Title: TMEM70 (Transmembrane protein 70, mitochondrial) in Homo sapiens (entries 1 to 266 of 532)

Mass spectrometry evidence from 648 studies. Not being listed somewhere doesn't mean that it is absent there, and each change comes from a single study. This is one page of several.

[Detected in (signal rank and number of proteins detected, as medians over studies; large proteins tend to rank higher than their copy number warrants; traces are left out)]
• IMR-90 cells: #690 of 7500 (1 study)
• prostate tumor orthograft (Homo sapiens with Mus musculus): #590 of 3000 (1 study)
• BE(2)-C cells: #1100 of 7400 (1 study)
• MEG-01 cells: #1200 of 7300 (2 studies, 1200 to 1300)
• OV231 cells: #1200 of 7200 (1 study)
• HCC1937 cells: #950 of 4100 (1 study)
• Merkel cell carcinoma xenograft tumor (Homo sapiens with Mus musculus): #1600 of 11000 (1 study)
• anterior lens capsule: #1100 of 5500 (1 study)
• AGS cells: #1200 of 5300 (3 studies, 940 to 2500)
• A375R cells: #1200 of 5600 (1 study)
• induced hepatocytes: #1300 of 5900 (1 study)
• Flp-In T-REx 293 cells: #1500 of 8300 (1 study)
• H1299 cells: #1600 of 7500 (2 studies, 1300 to 1800)
• adrenal gland: #1500 of 6900 (2 studies, 1000 to 2100)
• liver spheroids: #1500 of 5900 (1 study)
• LPS141 cells: #1800 of 8200 (1 study)
• BLM cells: #1700 of 7700 (1 study)
• glioma stem cells: #1700 of 7000 (3 studies, 1000 to 3100)
• SK-MEL-147 cells: #1800 of 8000 (1 study)
• SK-MEL-2 cells: #1800 of 8000 (1 study)
• colon cancer cells: #1600 of 6100 (1 study)
• LUHMES cells: #1400 of 4700 (2 studies, 1300 to 1600)
• NCI-H660 cells: #2000 of 9500 (1 study)
• MV4-11 cells: #1600 of 6300 (6 studies, 1000 to 3700)
• PC-3 cells: #1700 of 6600 (8 studies, middle half 1600 to 2200)
• myocardium: #1600 of 6000 (1 study)
• H1944 cells: #1100 of 2700 (1 study)
• imBMEP-A cells: #1300 of 3500 (1 study)
• MUTZ-3 cells: #1400 of 4200 (1 study)
• soleus muscle: #1500 of 4700 (2 studies, 1300 to 1700)
• skin tumor: #1800 of 6500 (1 study)
• cultured cancer cells: #2000 of 8300 (1 study)
• prostate cancer cells: #2100 of 8400 (2 studies, 1600 to 2600)
• SW1463 cells: #2100 of 8600 (1 study)
• T47D cells: #1400 of 3800 (3 studies, 910 to 1700)
• H441 cells: #2100 of 7600 (3 studies, 1500 to 2500)
• low-grade serous ovarian cancer cells: #1400 of 3400 (1 study)
• liver metastasis: #2000 of 7000 (1 study)
• right atrial appendage: #1500 of 3900 (1 study)
• patient-derived tumoroids: #2000 of 6600 (1 study)
• JHOC-5 cells: #2000 of 6900 (2 studies, 1700 to 2400)
• T-REx-293 cells: #2100 of 7100 (2 studies, 1300 to 2800)
• bile duct: #1700 of 4600 (1 study)
• A2780 cells: #2100 of 7300 (3 studies, 2000 to 2500)
• PEO1 cells: #2000 of 6300 (1 study)
• PC-3 and PC-3M cells: #1300 of 2600 (1 study)
• KM12SM cells: #2100 of 6700 (1 study)
• EA.hy926 cells: #2200 of 7900 (2 studies, 2200 to 2300)
• VCaP cells: #2000 of 6300 (2 studies, 2000 to 2100)
• Ramos cells: #2100 of 6600 (3 studies, 1500 to 2200)
• MM1 cells: #2000 of 5900 (5 studies, 1900 to 4200)
• H1688 cells: #1200 of 2200 (1 study)
• LS1034 cells: #2400 of 7900 (1 study)
• skin: #2000 of 5400 (1 study)
• TT cells: #2400 of 8100 (1 study)
• K562 cells: #2300 of 7000 (15 studies, middle half 1700 to 2700)
• Hs 578T cells: #2100 of 5800 (1 study)
• CD4+ CAR-T cells: #2000 of 5100 (1 study)
• SK-HEP-1 cells: #1600 of 3600 (1 study)
• skeletal muscle: #1800 of 4200 (3 studies, 820 to 2600)
• NCI-H1975 cells: #2000 of 5500 (2 studies)
• Huh7 cells (Homo sapiens with Severe acute respiratory syndrome coronavirus 2): #2400 of 7600 (1 study)
• HEK293 cells: #2300 of 6800 (28 studies, middle half 2000 to 2700)
• jejunal enterocytes: #2200 of 6200 (1 study)
• diffuse intrinsic pontine glioma cells: #1800 of 3800 (1 study)
• A431 cells: #2500 of 7900 (3 studies, 2100 to 3800)
• heart left ventricle: #2300 of 6800 (2 studies, 1300 to 3300)
• pluripotent stem cells: #2100 of 5600 (1 study)
• CD8+ T cells: #1500 of 2900 (1 study)
• muscle-tendon tissue: #1600 of 3000 (1 study)
• temporal cortex: #2000 of 4800 (2 studies, 1800 to 2200)
• OV81.2 cells: #2400 of 7200 (1 study)
• OVCAR-3 cells: #2700 of 8700 (2 studies, 2400 to 2900)
• SK-BR-3 cells: #1900 of 4400 (2 studies, 1400 to 2500)
• HCT-15 cells: #2100 of 5400 (1 study)
• heart: #1900 of 4300 (2 studies)
• ES-2 cells: #2000 of 4800 (1 study)
• LNCaP cells: #2300 of 6300 (5 studies, 1000 to 3300)
• glioblastoma stem cells: #1600 of 2900 (2 studies, 1300 to 1800)
• MIA PaCa-2 cells: #2100 of 5200 (7 studies, 1500 to 3900)
• HEK293A cells: #1900 of 4400 (1 study)
• Ewing sarcoma cells: #2500 of 7300 (1 study)
• CuFi-5 cells: #1800 of 3700 (1 study)
• interventricular septum: #2200 of 5400 (1 study)
• pancreatic cancer cells: #2400 of 6300 (3 studies, 1500 to 4300)
• proximal tubular epithelial cells: #2400 of 6400 (1 study)
• kidney: #2000 of 4500 (3 studies, 1900 to 2100)
• HMy2.C1R cells: #2600 of 7700 (1 study)
• HT-29 cells: #2700 of 8300 (4 studies, 1900 to 3500)
• THP-1 macrophages: #2200 of 5500 (4 studies, 1700 to 2900)
• skeletal muscle fibers: #1500 of 2400 (3 studies, 1400 to 2200)
• microglia: #2600 of 7200 (1 study)
• 293T cells: #2600 of 7600 (1 study)
• hepatocytes: #2000 of 4500 (5 studies, 1700 to 2400)
• trophectoderm-like cells: #2900 of 8600 (1 study)
• DLD-1 cells: #2900 of 8900 (3 studies, 2700 to 3600)
• 293T cells (Homo sapiens with Severe acute respiratory syndrome coronavirus 2): #2700 of 7600 (1 study)
• MCF-7 cells: #2600 of 7200 (13 studies, middle half 1900 to 3600)
• iPSC-derived cardioids: #2100 of 4600 (1 study)
• craniopharyngioma: #2300 of 5300 (1 study)
• NCI-H292 cells: #2400 of 6000 (1 study)
• liver: #2200 of 4900 (14 studies, middle half 1900 to 2500)
• KURAMOCHI cells: #2200 of 5100 (1 study)
• D283 Med cells: #3100 of 9600 (1 study)
• amniotic fluid cells: #1600 of 2700 (1 study)
• HCT116 cells: #2500 of 6000 (25 studies, middle half 2100 to 3800)
• pancreatic β-like cell spheroids: #1500 of 2400 (1 study)
• hepatocyte spheroids: #1800 of 3200 (3 studies, 1700 to 2500)
• keratinocytes: #1900 of 3700 (2 studies, 1900 to 2000)
• SUM159PT cells: #2400 of 5400 (2 studies, 1500 to 3200)
• 22Rv1 cells: #2500 of 6000 (5 studies, 1500 to 3200)
• LP-1 cells: #2900 of 8100 (1 study)
• THP-1 cells: #2500 of 5900 (7 studies, 2000 to 3900)
• THP-1 cells (Homo sapiens with Semliki Forest virus): #2300 of 4900 (1 study)
• acute myeloid leukemia cells: #2100 of 4300 (1 study)
• A549 cells (Homo sapiens with Influenza A virus): #2800 of 7100 (4 studies, 2400 to 3000)
• sperm: #2200 of 4500 (4 studies, 1200 to 2400)
• left ventricle myocardium: #1700 of 2700 (2 studies, 1600 to 1800)
• iPSC-derived neurons: #2900 of 7500 (4 studies, 1900 to 3800)
• QH cells: #2000 of 3500 (1 study)
• primary hepatocytes: #2400 of 5400 (2 studies, 2300 to 2600)
• intestinal organoid monolayers (Homo sapiens with microbial community): #2700 of 6300 (1 study)
• breast tumor: #2300 of 4600 (3 studies, 710 to 4700)
• HaCaT cells: #2800 of 7100 (4 studies, 1300 to 4700)
• valve interstitial cells: #2900 of 7600 (1 study)
• Calu-3 cells: #2900 of 7400 (2 studies, 2600 to 3200)
• Ewing sarcoma xenograft tumors (Homo sapiens with Mus musculus): #2500 of 5600 (1 study)
• dentate gyrus: #2400 of 4900 (1 study)
• T24 cells: #2600 of 5700 (3 studies, 2000 to 3000)
• T-ALL cells: #2900 of 7500 (1 study)
• cultured adipocytes: #2600 of 6000 (1 study)
• LS174T cells: #2600 of 6000 (1 study)
• colorectal tumor: #3400 of 10000 (1 study)
• SaOS-2 cells: #2900 of 7000 (1 study)
• OMM2.3 cells: #2000 of 3300 (1 study)
• RKO cells: #2600 of 5600 (6 studies, 1300 to 3600)
• HEK293T cells: #2700 of 6300 (23 studies, middle half 2100 to 3800)
• limbal epithelial stem cells: #2200 of 4100 (1 study)
• HPAF-II cells: #2400 of 4900 (1 study)
• NB1 cells: #3200 of 8300 (2 studies, 2400 to 3900)
• induced neurons: #3000 of 7600 (3 studies, 2600 to 3600)
• UM-UC-3 cells: #2500 of 5200 (1 study)
• mesenchymal stem cells: #1800 of 2700 (1 study)
• QBI-293 cells: #2900 of 7000 (1 study)
• glioblastoma primary cells: #2000 of 3200 (1 study)
• blastocyst: #2600 of 5800 (1 study)
• PSN1 cells: #3300 of 8900 (1 study)
• SW480 cells: #3000 of 7400 (6 studies, 2400 to 4800)
• Capan-2 cells: #2400 of 4900 (1 study)
• NCI-H2030 cells: #2800 of 6500 (2 studies, 2200 to 3400)
• SK-OV-3 cells: #2400 of 4900 (2 studies, 2300 to 2500)
• jejunal enteroids: #2900 of 6700 (1 study)
• SW620 cells: #2900 of 6800 (3 studies, 1400 to 3100)
• Huh7 cells: #3000 of 7400 (9 studies, middle half 2300 to 4000)
• HEK293 Flp-In cells: #3200 of 8400 (1 study)
• monocyte-derived macrophages: #2700 of 5800 (5 studies, 2300 to 3900)
• HT-1080 cells: #3200 of 8200 (3 studies, 3100 to 3600)
• KM12C cells: #2900 of 6800 (1 study)
• A375 cells: #2800 of 6200 (10 studies, middle half 2400 to 3100)
• colorectal cancer organoid cells: #2400 of 4700 (2 studies, 1600 to 3300)
• H4 neuroglioma cells: #2100 of 3500 (1 study)
• prostate cancer organoids: #3000 of 7100 (1 study)
• brain: #2600 of 5500 (2 studies, 1500 to 3800)
• hematopoietic stem cells: #2100 of 3500 (1 study)
• MDA-MB-231 cells: #2600 of 5400 (12 studies, middle half 1900 to 3300)
• breast: #2500 of 5000 (2 studies, 1800 to 3200)
• HEL cells: #2600 of 5500 (1 study)
• Calu-3 cells (Homo sapiens with Severe acute respiratory syndrome coronavirus 2): #3100 of 7400 (4 studies, 2000 to 3800)
• U251 cells: #2700 of 5400 (3 studies, 1900 to 3600)
• CaOV3 cells: #2600 of 5000 (1 study)
• Caco-2 cells (Homo sapiens with Severe acute respiratory syndrome coronavirus 2): #2800 of 5900 (2 studies)
• A549 cells: #2900 of 6500 (23 studies, middle half 2400 to 3500)
• HCCLM3 cells: #2800 of 5800 (1 study)
• IGROV1 cells: #2600 of 5200 (1 study)
• OVSAHO cells: #2600 of 5000 (1 study)
• iPSC-derived microglia: #3000 of 6700 (2 studies, 2300 to 3700)
• KYSE-270 cells: #3300 of 8300 (1 study)
• iPSC-derived dopaminergic neurons: #3400 of 8800 (1 study)
• left ventricle: #2800 of 5600 (4 studies, 1500 to 3400)
• placenta barrier model: #3100 of 7000 (1 study)
• SK-N-BE(2)-C cells: #2500 of 4700 (1 study)
• HAP1 cells: #3100 of 7100 (10 studies, middle half 2500 to 4000)
• AML cells: #2900 of 5800 (4 studies, 1800 to 3800)
• thoracic aorta: #3100 of 6800 (1 study)
• intracellular in epithelial cells (Pseudomonas aeruginosa with Homo sapiens): #2500 of 4200 (1 study)
• Jurkat cells: #3100 of 6800 (11 studies, middle half 2900 to 4100)
• A549 cells (Homo sapiens with Human adenovirus C serotype 5): #2800 of 5600 (1 study)
• cortical organoids: #2800 of 5400 (2 studies, 2300 to 3300)
• neural progenitor cells: #3300 of 7500 (2 studies, 1800 to 4800)
• BT-474 cells: #3400 of 7700 (2 studies, 3300 to 3400)
• MelJuso cells: #2200 of 3400 (1 study)
• N/TERT-1 keratinocytes: #3200 of 6900 (1 study)
• T cells: #2400 of 4000 (3 studies, 1800 to 2800)
• KG-1 cells: #3000 of 6000 (1 study)
• cerebellum: #2300 of 3700 (1 study)
• Huh7 cells (Homo sapiens with SARS coronavirus): #3100 of 6500 (1 study)
• WaGa cells (Homo sapiens with Merkel cell polyomavirus): #2500 of 4200 (1 study)
• HepG2 cells: #3400 of 7700 (13 studies, middle half 2100 to 3800)
• Caco-2 cells: #2800 of 5200 (3 studies, 2600 to 3700)
• Panc 10.05 cells: #2900 of 5500 (1 study)
• neural stem cells: #3600 of 8400 (2 studies, 3400 to 3700)
• A549 cells (Homo sapiens with Influenza B virus): #2800 of 5300 (1 study)
• HFF-1 cells: #3100 of 6500 (2 studies, 2200 to 4100)
• cardiac endothelial cells: #3600 of 8400 (1 study)
• cardiac organoids: #2400 of 3900 (1 study)
• SK-N-BE(2) cells: #3200 of 6600 (2 studies, 3100 to 3200)
• DAOY cells: #3300 of 7000 (1 study)
• hepatocyte-like cells: #2300 of 3300 (1 study)
• A673 cells: #3000 of 5900 (2 studies, 2800 to 3300)
• RERF-LC-KJ cells: #2300 of 3300 (1 study)
• SK-N-BE(2) cells (Homo sapiens with Human alphaherpesvirus 3): #3000 of 5600 (1 study)
• gastric cancer cell lines: #3400 of 7500 (1 study)
• embryonic stem cells: #3600 of 8100 (4 studies, 2600 to 5400)
• dermal fibroblasts: #3500 of 7500 (2 studies, 3100 to 3800)
• LM3 cells: #2900 of 5300 (1 study)
• occipital artery: #2600 of 4200 (1 study)
• coronary artery endothelial cells: #2800 of 4800 (2 studies, 2300 to 3200)
• SEM cells: #3600 of 8100 (1 study)
• HepAD38 cells: #2700 of 4400 (1 study)
• Huh7 xenograft tumor (Homo sapiens with Mus musculus): #2700 of 4400 (1 study)
• iPSC-derived cardiomyocytes: #2800 of 4700 (4 studies, 1300 to 5300)
• LNCaP AI cells: #3300 of 6700 (1 study)
• tumor pericytes: #3100 of 5600 (1 study)
• ChiPS4 cells: #2500 of 3900 (1 study)
• SH-SY5Y cells: #3600 of 7500 (9 studies, middle half 2900 to 3800)
• OCI-AML3 cells: #2900 of 5100 (2 studies, 2000 to 3900)
• A549-ACE2 cells (Homo sapiens with Severe acute respiratory syndrome-related coronavirus): #3100 of 5700 (1 study)
• colon goblet cells: #3400 of 6800 (1 study)
• H460 cells: #3300 of 6500 (1 study)
• MFM223 and MDA-MB-231 cells: #3400 of 6900 (1 study)
• fibroblasts: #3600 of 7600 (1 study)
• bronchial epithelial cells (Homo sapiens with Severe acute respiratory syndrome-related coronavirus): #3000 of 5400 (1 study)
• bladder cancer cell lines: #2900 of 4900 (1 study)
• U2OS cells: #3400 of 6600 (7 studies, 1600 to 5400)
• GAMG cells: #3500 of 7000 (2 studies, 2900 to 4000)
• bronchial epithelial cells (Homo sapiens with Severe acute respiratory syndrome coronavirus 2): #3000 of 5400 (1 study)
• MDA-MB-415 cells: #2600 of 4000 (1 study)
• lung: #3900 of 8800 (3 studies, 3100 to 7300)
• OPM-2 cells: #3700 of 8100 (1 study)
• cerebral organoids: #3600 of 7500 (3 studies, 3200 to 4100)
• PNT1A cells: #3000 of 5300 (1 study)
• hepatic stellate cells: #3400 of 6400 (1 study)
• substantia nigra: #3000 of 5000 (2 studies, 2700 to 3200)
• GSC456 glioblastoma stem cells: #3500 of 7000 (1 study)
• A549 cells (Homo sapiens with Simian adenovirus Y25 with Severe acute respiratory syndrome coronavirus 2): #3400 of 6400 (1 study)
• colon mucosa: #2900 of 4900 (1 study)
• MOLM-13 cells: #3700 of 7600 (2 studies, 3300 to 4000)
• HL-60 cells: #3200 of 5800 (2 studies, 2800 to 3600)
• foreskin fibroblasts: #4000 of 9000 (1 study)
• Panc-1 cells: #3600 of 7200 (4 studies, 2300 to 5300)
• A549-ACE2 cells: #3300 of 6000 (2 studies, 3100 to 3500)
• enteroids: #3400 of 6300 (1 study)
• lung microvascular endothelial cells: #2900 of 4600 (1 study)
• NIH:OVCAR-3 cells: #3000 of 4900 (1 study)
• HUVEC: #3900 of 8500 (3 studies, 3600 to 4200)
• MCF10A cells: #3600 of 7200 (5 studies, 970 to 4200)
• BT-20 cells: #3300 of 6000 (2 studies, 1800 to 4900)
• brain endothelial cells: #4000 of 8500 (1 study)
• LS180 cells: #4500 of 11000 (1 study)
• brainstem: #2700 of 4000 (1 study)
• pericytes: #3500 of 6500 (1 study)
• RH36 cells: #2800 of 4300 (1 study)
• peripheral blood mononuclear cells: #3300 of 5700 (2 studies, 2200 to 4400)
• A549-ACE2 cells (Homo sapiens with Severe acute respiratory syndrome coronavirus 2): #3400 of 6000 (2 studies, 3200 to 3500)
• iPSC-derived astrocytes: #3600 of 6900 (2 studies, 2800 to 4400)
• glioblastoma cells: #3700 of 7200 (3 studies, 2800 to 4100)